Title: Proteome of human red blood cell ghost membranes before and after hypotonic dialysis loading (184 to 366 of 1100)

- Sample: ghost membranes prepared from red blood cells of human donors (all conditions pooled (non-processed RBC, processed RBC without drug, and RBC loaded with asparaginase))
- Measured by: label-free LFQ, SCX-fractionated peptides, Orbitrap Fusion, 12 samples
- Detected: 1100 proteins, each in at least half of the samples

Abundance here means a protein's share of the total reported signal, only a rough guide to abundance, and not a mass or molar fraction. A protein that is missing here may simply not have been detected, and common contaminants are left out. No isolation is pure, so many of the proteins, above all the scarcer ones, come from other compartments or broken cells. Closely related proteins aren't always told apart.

- BPGM – Bisphosphoglycerate mutase [0.022%]
- CD55 – Complement decay-accelerating factor [0.022%, known location: cell membrane and secreted]
- RAB21 – Ras-related protein Rab-21 [0.022%, known location: endoplasmic reticulum and Golgi]
- PRDX6 – Peroxiredoxin-6 [0.021%, known location: cytoplasm and lysosome]
- PFKM – ATP-dependent 6-phosphofructokinase, muscle type [0.021%, known location: cytoplasm]
- AP2M1 – AP-2 complex subunit mu [0.021%, known location: cell membrane and membrane]
- DAAM1 – Disheveled-associated activator of morphogenesis 1 [0.021%, known location: cytoplasm and cytoskeleton]
- ICAM4 – Intercellular adhesion molecule 4 [0.021%, known location: cell membrane and secreted]
- RAB35 – Ras-related protein Rab-35 [0.02%, known location: cell membrane and membrane]
- PSMD6 – 26S proteasome non-ATPase regulatory subunit 6 [0.02%]
- PKLR – Pyruvate kinase PKLR [0.02%]
- USP9X – Ubiquitin carboxyl-terminal hydrolase 9X [0.02%, known location: cytoplasm and cytosol]
- RAB8A – Ras-related protein Rab-8A [0.02%, known location: cell membrane and Golgi]
- PPP2R1A – Serine/threonine-protein phosphatase 2A 65 kDa regulatory subunit A alpha isoform [0.02%, known location: cytoplasm and nucleus]
- ATL3 – Atlastin-3 [0.019%, known location: endoplasmic reticulum]
- COPS4 – COP9 signalosome complex subunit 4 [0.019%, known location: cytoplasm and nucleus]
- DERA – Deoxyribose-phosphate aldolase [0.018%, known location: cytoplasm and cytoplasmic granule]
- LMNA – Prelamin-A/C [0.018%, found in 6 of 12, known location: nucleus and nucleoplasm]
- SVIP – Small VCP/p97-interacting protein [0.017%, known location: membrane and smooth endoplasmic reticulum membrane]
- ATP7A – Copper-transporting ATPase 1 [0.017%, known location: Golgi and cell membrane]
- RAB5C – Ras-related protein Rab-5C [0.017%, known location: cell membrane and early endosome membrane]
- RALA – Ras-related protein Ral-A [0.017%, known location: cell membrane and cleavage furrow]
- SNAP23 – Synaptosomal-associated protein 23 [0.017%, known location: cell membrane and synapse]
- GANAB – Neutral alpha-glucosidase AB [0.017%, known location: endoplasmic reticulum and Golgi]
- ATP2B1 – Plasma membrane calcium-transporting ATPase 1 [0.017%, known location: cell membrane and basolateral cell membrane]
- CA1 – Carbonic anhydrase 1 [0.017%, known location: cytoplasm]
- GMPR – GMP reductase 1 [0.017%]
- UGGT1 – UDP-glucose:glycoprotein glucosyltransferase 1 [0.016%, known location: endoplasmic reticulum]
- VPS13A – Intermembrane lipid transfer protein VPS13A [0.016%, known location: mitochondrion and endoplasmic reticulum]
- KPNB1 – Importin subunit beta-1 [0.016%, known location: cytoplasm and nucleus]
- DNAJB1 – DnaJ homolog subfamily B member 1 [0.016%, known location: cytoplasm and nucleus]
- EEF1A1/EEF1A1P5/EEF1A2 – Elongation factor 1-alpha 1 [0.016%, known location: cytoplasm and nucleus]
- FBXO7 – F-box only protein 7 [0.016%, known location: cytoplasm and nucleus]
- VAPA – Vesicle-associated membrane protein-associated protein A [0.016%, known location: endoplasmic reticulum and cell membrane]
- YWHAG – 14-3-3 protein gamma [0.016%, known location: cytoplasm and cytosol]
- SERPINH1 – Serpin H1 [0.016%, known location: endoplasmic reticulum]
- DIAPH1 – Protein diaphanous homolog 1 [0.015%, known location: cell membrane and cell projection]
- SEC22B – Vesicle-trafficking protein SEC22b [0.015%, known location: endoplasmic reticulum and Golgi]
- PLSCR1 – Phospholipid scramblase 1 [0.015%, known location: cell membrane and nucleus]
- PRKCSH – Glucosidase 2 subunit beta [0.015%, known location: endoplasmic reticulum]
- CISD2 – CDGSH iron-sulfur domain-containing protein 2 [0.014%, known location: endoplasmic reticulum and mitochondrion]
- PSMD14 – 26S proteasome non-ATPase regulatory subunit 14 [0.014%]
- LGALS3 – Galectin-3 [0.014%, known location: cytoplasm and nucleus]
- ATIC – Bifunctional purine biosynthesis protein ATIC [0.014%, known location: cytoplasm and cytosol]
- UGP2 – UTP--glucose-1-phosphate uridylyltransferase [0.014%, known location: cytoplasm]
- PRPSAP2 – Phosphoribosyl pyrophosphate synthase-associated protein 2 [0.014%]
- COPS3 – COP9 signalosome complex subunit 3 [0.014%, known location: cytoplasm and nucleus]
- ACHE – Acetylcholinesterase [0.014%, known location: synapse and secreted]
- CUL1 – Cullin-1 [0.014%]
- TMX1 – Thioredoxin-related transmembrane protein 1 [0.014%, known location: endoplasmic reticulum and mitochondrion]
- PSMD5 – 26S proteasome non-ATPase regulatory subunit 5 [0.014%]
- STX4 – Syntaxin-4 [0.013%, known location: cell membrane and cell projection]
- XPO7 – Exportin-7 [0.013%, known location: cytoplasm and nucleus]
- RP2 – Protein XRP2 [0.013%, known location: cell membrane and cell projection]
- PIP4K2B – Phosphatidylinositol 5-phosphate 4-kinase type-2 beta [0.013%, found in 11 of 12, known location: endoplasmic reticulum and cell membrane]
- RAN – GTP-binding nuclear protein Ran [0.013%, known location: nucleus and cytoplasm]
- ACTBL2 – Beta-actin-like protein 2 [0.013%, found in 9 of 12, known location: cytoplasm and cytoskeleton]
- PPIB – Peptidyl-prolyl cis-trans isomerase B [0.013%, known location: virion and endoplasmic reticulum]
- GNB2 – Guanine nucleotide-binding protein G(I)/G(S)/G(T) subunit beta-2 [0.013%, known location: cytoplasm and perinuclear region]
- GPS1 – COP9 signalosome complex subunit 1 [0.013%, known location: cytoplasm and nucleus]
- ACSL6 – Long-chain-fatty-acid--CoA ligase 6 [0.013%, known location: mitochondrion and peroxisome]
- CAPZB – F-actin-capping protein subunit beta [0.013%, known location: cytoplasm and cytoskeleton]
- HUWE1 – E3 ubiquitin-protein ligase HUWE1 [0.013%, known location: cytoplasm and nucleus]
- IPO7 – Importin-7 [0.013%, known location: cytoplasm and nucleus]
- PRKACA – cAMP-dependent protein kinase catalytic subunit alpha [0.013%, known location: cytoplasm and cell membrane]
- NAPRT – Nicotinate phosphoribosyltransferase [0.013%, known location: cytoplasm and cytosol]
- RDX – Radixin [0.013%, known location: cell membrane and cytoplasm]
- RAB1B – Ras-related protein Rab-1B [0.013%, known location: cytoplasm and membrane]
- CAPNS1 – Calpain small subunit 1 [0.013%, known location: cytoplasm and cell membrane]
- MYH10 – Myosin-10 [0.013%, known location: cell projection and lamellipodium]
- RAB6A – Ras-related protein Rab-6A [0.012%, known location: Golgi and cytoplasmic vesicle]
- GPX1 – Glutathione peroxidase 1 [0.012%, known location: cytoplasm and mitochondrion]
- WNK1 – Serine/threonine-protein kinase WNK1 [0.012%, known location: cytoplasm and nucleus]
- PSMD4 – 26S proteasome non-ATPase regulatory subunit 4 [0.012%]
- CAPZA1 – F-actin-capping protein subunit alpha-1 [0.012%, known location: cytoplasm and cytoskeleton]
- PSMD7 – 26S proteasome non-ATPase regulatory subunit 7 [0.012%]
- ABCC1 – Multidrug resistance-associated protein 1 [0.012%, known location: cell membrane and basolateral cell membrane]
- ABCG2 – Broad substrate specificity ATP-binding cassette transporter ABCG2 [0.012%, known location: cell membrane and apical cell membrane]
- C2orf88 – Small membrane A-kinase anchor protein [0.012%, known location: cell membrane]
- RUVBL2 – RuvB-like 2 [0.012%, known location: nucleus and nucleoplasm]
- GNAI3 – Guanine nucleotide-binding protein G(i) subunit alpha-3 [0.012%, known location: cytoplasm and cell membrane]
- CSNK1A1/CSNK1A1L – Casein kinase I isoform alpha [0.012%, known location: cytoplasm and cytoskeleton]
- DDB1 – DNA damage-binding protein 1 [0.011%, known location: cytoplasm and nucleus]
- TNS1 – Tensin-1 [0.011%, known location: cell surface and cell junction]
- UBAC1 – Ubiquitin-associated domain-containing protein 1 [0.011%, known location: cytoplasm]
- SMIM5 – Small integral membrane protein 5 [0.011%, found in 11 of 12, known location: membrane]
- GCLC – Glutamate--cysteine ligase catalytic subunit [0.011%]
- HSP90AB1 – Heat shock protein HSP 90-beta [0.011%, known location: cytoplasm and melanosome]
- CUL3 – Cullin-3 [0.011%, known location: nucleus and Golgi]
- RUVBL1 – RuvB-like 1 [0.011%, known location: nucleus and nucleoplasm]
- GNAQ – Guanine nucleotide-binding protein G(q) subunit alpha [0.011%, known location: cell membrane and Golgi]
- STXBP3 – Syntaxin-binding protein 3 [0.011%, known location: cytoplasm and cytosol]
- NCEH1 – Neutral cholesterol ester hydrolase 1 [0.011%, known location: cell membrane and microsome]
- NAPA – Alpha-soluble NSF attachment protein [0.011%, known location: cell membrane]
- LDHA – L-lactate dehydrogenase A chain [0.011%, known location: cytoplasm]
- NME1 – Nucleoside diphosphate kinase A [0.011%, known location: cytoplasm and nucleus]
- LMAN2 – Vesicular integral-membrane protein VIP36 [0.01%, known location: endoplasmic reticulum and Golgi]
- TBC1D24 – TBC1 domain family member 24 [0.01%, known location: cell membrane and cytoplasm]
- SNCA – Alpha-synuclein [0.01%, known location: cytoplasm and membrane]
- GABARAPL2 – Gamma-aminobutyric acid receptor-associated protein-like 2 [0.01%, known location: cytoplasmic vesicle and autophagosome]
- RAB18 – Ras-related protein Rab-18 [0.01%, known location: endoplasmic reticulum and Golgi]
- TMT1A – Thiol S-methyltransferase TMT1A [0.01%, known location: lipid droplet and endoplasmic reticulum]
- SELENBP1 – Methanethiol oxidase [0.01%, known location: nucleus and cytoplasm]
- FASN – Fatty acid synthase [0.01%, known location: cytoplasm and melanosome]
- SLC30A1 – Proton-coupled zinc antiporter SLC30A1 [0.01%, known location: cell membrane and basolateral cell membrane]
- NUMA1 – Nuclear mitotic apparatus protein 1 [0.01%, known location: nucleus and nucleoplasm]
- SKP1 – S-phase kinase-associated protein 1 [0.01%]
- GSR – Glutathione reductase, mitochondrial [0.01%, known location: mitochondrion and cytoplasm]
- LRRC57 – Leucine-rich repeat-containing protein 57 [0.01%, known location: membrane]
- OXSR1 – Serine/threonine-protein kinase OSR1 [0.0099%, known location: cytoplasm]
- RAB7A – Ras-related protein Rab-7a [0.0099%, known location: cytoplasmic vesicle and phagosome membrane]
- ERP29 – Endoplasmic reticulum resident protein 29 [0.0099%, known location: endoplasmic reticulum and melanosome]
- PYCR3 – Pyrroline-5-carboxylate reductase 3 [0.0098%, known location: cytoplasm]
- RNF123 – E3 ubiquitin-protein ligase RNF123 [0.0098%, known location: cytoplasm]
- CAP1 – Adenylyl cyclase-associated protein 1 [0.0098%, known location: cell membrane]
- VAPB – Vesicle-associated membrane protein-associated protein B/C [0.0098%, known location: endoplasmic reticulum]
- VPS45 – Vacuolar protein sorting-associated protein 45 [0.0098%, found in 10 of 12, known location: Golgi and endosome membrane]
- ATP6V1E1 – V-type proton ATPase subunit E 1 [0.0097%, known location: apical cell membrane and cytoplasmic vesicle]
- GPX4 – Phospholipid hydroperoxide glutathione peroxidase GPX4 [0.0097%, known location: mitochondrion and cytoplasm]
- YWHAQ – 14-3-3 protein theta [0.0096%, known location: cytoplasm]
- CAPZA2 – F-actin-capping protein subunit alpha-2 [0.0095%]
- SLC16A1 – Monocarboxylate transporter 1 [0.0094%, known location: cell membrane and basolateral cell membrane]
- COPS5 – COP9 signalosome complex subunit 5 [0.0094%, known location: cytoplasm and cytosol]
- NAP1L1 – Nucleosome assembly protein 1-like 1 [0.0093%, known location: nucleus and melanosome]
- IGHG1 – Immunoglobulin gamma-1 heavy chain [0.0093%, known location: secreted and cell membrane]
- COPS2 – COP9 signalosome complex subunit 2 [0.0093%, known location: cytoplasm and nucleus]
- C2CD2L – Phospholipid transfer protein C2CD2L [0.0093%, known location: endoplasmic reticulum and cell membrane]
- FKBP3 – Peptidyl-prolyl cis-trans isomerase FKBP3 [0.0092%, known location: nucleus]
- MYL12A/MYL12B/MYL9 – Myosin regulatory light chain 12A [0.0092%]
- KCNN4 – Intermediate conductance calcium-activated potassium channel protein 4 [0.0092%, known location: cell membrane and cell projection]
- YARS1 – Tyrosine--tRNA ligase, cytoplasmic [0.0092%, known location: cytoplasm and nucleus]
- PITHD1 – PITH domain-containing protein 1 [0.0091%, known location: cytoplasm]
- IPO5 – Importin-5 [0.009%, known location: cytoplasm and nucleus]
- CD99 – CD99 antigen [0.0089%, known location: membrane]
- TUBB4B/TUBB4A/TUBB – Tubulin beta-4B chain [0.0088%, found in 11 of 12, known location: cytoplasm and cytoskeleton]
- RHOA/RHOC – Transforming protein RhoA [0.0087%, known location: cell membrane and cytoplasm]
- PSMD8 – 26S proteasome non-ATPase regulatory subunit 8 [0.0087%]
- CR1 – Complement receptor type 1 [0.0086%, known location: membrane]
- RAP1B/RAP1BL – Ras-related protein Rap-1b [0.0086%, known location: cell membrane and cytoplasm]
- IPO9 – Importin-9 [0.0084%, known location: cytoplasm and nucleus]
- GFUS – GDP-L-fucose synthase [0.0081%]
- PTBP1 – Polypyrimidine tract-binding protein 1 [0.008%, known location: nucleus]
- BLMH – Bleomycin hydrolase [0.008%, known location: cytoplasm and cytoplasmic granule]
- MYL4 – Myosin light chain 4 [0.008%]
- ATP6V1A – V-type proton ATPase catalytic subunit A [0.008%, known location: cytoplasm and cytosol]
- TMED10 – Transmembrane emp24 domain-containing protein 10 [0.0078%, known location: endoplasmic reticulum and Golgi]
- LANCL2 – LanC-like protein 2 [0.0077%, known location: nucleus and cytoplasm]
- PNPLA6 – Patatin-like phospholipase domain-containing protein 6 [0.0077%, known location: endoplasmic reticulum]
- ERP44 – Endoplasmic reticulum resident protein 44 [0.0075%, known location: endoplasmic reticulum]
- TALDO1 – Transaldolase [0.0075%, known location: nucleus and cytoplasm]
- PA2G4 – Proliferation-associated protein 2G4 [0.0074%, known location: cytoplasm and nucleus]
- PGRMC2 – Membrane-associated progesterone receptor component 2 [0.0074%, known location: membrane and nucleus]
- DPP3 – Dipeptidyl peptidase 3 [0.0074%, known location: cytoplasm and cytosol]
- PGD – 6-phosphogluconate dehydrogenase, decarboxylating [0.0072%, known location: cytoplasm]
- CRLF3 – Cytokine receptor-like factor 3 [0.0072%, known location: cytoplasm]
- HPRT1 – Hypoxanthine-guanine phosphoribosyltransferase [0.0072%, known location: cytoplasm]
- ART4 – Ecto-ADP-ribosyltransferase 4 [0.0072%, known location: cell membrane]
- PPP6R1 – Serine/threonine-protein phosphatase 6 regulatory subunit 1 [0.0071%, known location: cytoplasm]
- PDIA6 – Protein disulfide-isomerase A6 [0.007%, known location: endoplasmic reticulum and cell membrane]
- LPIN2 – Phosphatidate phosphatase LPIN2 [0.0069%, known location: nucleus and cytoplasm]
- CUL2 – Cullin-2 [0.0068%, known location: nucleus]
- DNAJC13 – DnaJ homolog subfamily C member 13 [0.0068%, known location: early endosome and early endosome membrane]
- RTN3 – Reticulon-3 [0.0068%, known location: endoplasmic reticulum and Golgi]
- HSD17B12 – Very-long-chain 3-oxoacyl-CoA reductase [0.0068%, known location: endoplasmic reticulum]
- RAB2A – Ras-related protein Rab-2A [0.0067%, known location: endoplasmic reticulum and melanosome]
- TXNL1 – Thioredoxin-like protein 1 [0.0067%, known location: cytoplasm and nucleus]
- ECPAS – Proteasome adapter and scaffold protein ECM29 [0.0067%, known location: endoplasmic reticulum and endosome]
- MAPK1 – Mitogen-activated protein kinase 1 [0.0067%, known location: cytoplasm and cytoskeleton]
- DNPEP – Aspartyl aminopeptidase [0.0066%, known location: cytoplasm]
- EPS15 – Epidermal growth factor receptor substrate 15 [0.0066%, known location: cytoplasm and cell membrane]
- BLVRA – Biliverdin reductase A [0.0066%, known location: cytoplasm and cytosol]
- ASAP1 – Arf-GAP with SH3 domain, ANK repeat and PH domain-containing protein 1 [0.0065%, known location: cytoplasm and membrane]
- ATP6V1B2 – V-type proton ATPase subunit B, brain isoform [0.0065%, known location: apical cell membrane and melanosome]
- SH3GLB2 – Endophilin-B2 [0.0064%, known location: cytoplasm]
- AP1B1 – AP-1 complex subunit beta-1 [0.0064%, known location: Golgi and cytoplasmic vesicle]
- TMEM222 – Transmembrane protein 222 [0.0064%, known location: membrane and cell projection]
- MSN – Moesin [0.0064%, known location: cell membrane and cytoplasm]
- SLC43A2 – Large neutral amino acids transporter small subunit 4 [0.0063%, known location: cell membrane and basolateral cell membrane]
- GSTO1 – Glutathione S-transferase omega-1 [0.0063%, known location: cytoplasm and cytosol]
- EIF2S3/EIF2S3B – Eukaryotic translation initiation factor 2 subunit 3 [0.0062%, known location: cytoplasm and cytosol]
- RAB14 – Ras-related protein Rab-14 [0.0061%, known location: recycling endosome and early endosome membrane]
- MARK3 – MAP/microtubule affinity-regulating kinase 3 [0.0061%, known location: cell membrane and cell projection]
- PURA – Transcriptional activator protein Pur-alpha [0.006%, known location: nucleus]